Title: Escherichia coli dcm (DNA-cytosine methyltransferase)

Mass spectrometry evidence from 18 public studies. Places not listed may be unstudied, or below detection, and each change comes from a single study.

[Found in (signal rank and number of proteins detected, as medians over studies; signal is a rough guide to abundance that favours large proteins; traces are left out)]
- cultured cells (Escherichia coli with Escherichia virus T7) [no. 1100 of 2700 (1 study)]
- biofilm [no. 1300 of 2400 (1 study)]
- cultured cells [no. 1400 of 2300 (12 studies, middle half 1200 to 1500)]

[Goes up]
- 90 min outgrowth vs stationary phase (0 min) [Escherichia coli K-12 cells growing in LB]: 15x (n=2)
- exponential phase vs lag phase [OOPS interphase (protein-RNA adducts) from UV-cross-linked Escherichia coli K-12 DH5α cells grown in M9LB medium]: 1.3x (n=3)
- early stationary phase vs exponential phase [OOPS interphase (protein-RNA adducts) from UV-cross-linked Escherichia coli K-12 DH5α cells grown in M9LB medium]: 1.3x (n=3)
- lon E240K suppressor vs rnpA49 parent, both at 40 C [Escherichia coli K-12 MG1655 cultures]: 1.4x (n=2)
- tusA deletion vs wild type [Escherichia coli BW25113 cells grown anaerobically in LB with nitrate]: quantified only in ΔtusA (n=3)

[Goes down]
- editing-deficient IleRS vs wild-type IleRS, both with clpB deletion and valine added [Escherichia coli K-12 cells]: 2.4x (n=4)
- editing-deficient IleRS vs wild-type IleRS, both with clpB deletion and norvaline added [Escherichia coli K-12 cells]: 2.6x (n=4)
- valine added vs no addition, editing-deficient IleRS with clpB deletion [Escherichia coli K-12 cells]: 2.2x (n=4)
- norvaline added vs no addition, editing-deficient IleRS with clpB deletion [Escherichia coli K-12 cells]: 2.5x (n=4); this study has 2 more such comparisons

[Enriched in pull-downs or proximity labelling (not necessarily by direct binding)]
- DXPS pull-down vs blank control [pull-downs from Escherichia coli MG1655 lysate with His-tag immobilized DXPS]: 3.4x (n=3, technical repeats)